**argininosuccinate synthase (ASS1), Felis catus**

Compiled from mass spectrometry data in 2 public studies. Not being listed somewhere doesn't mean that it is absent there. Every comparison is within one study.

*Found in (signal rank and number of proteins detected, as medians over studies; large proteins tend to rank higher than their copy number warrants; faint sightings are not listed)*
• renal cortex; #160 of 2600 (1 study)
• renal medulla; #200 of 2400 (1 study)
• oocytes; #1500 of 3200 (1 study)